# A0A6B0UF47 (Putative 8.9 kDa protein) in Ixodes ricinus

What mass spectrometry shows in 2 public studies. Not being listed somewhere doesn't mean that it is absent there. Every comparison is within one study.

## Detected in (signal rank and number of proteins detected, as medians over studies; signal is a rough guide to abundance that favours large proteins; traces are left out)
  eggs	no. 58 of 210 (1 study)
  hemocytes	no. 100 of 220 (1 study)

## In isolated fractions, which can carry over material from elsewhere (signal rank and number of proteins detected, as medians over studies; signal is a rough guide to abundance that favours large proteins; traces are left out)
  hemolymph plasma, blood plasma	no. 49 of 310 (1 study)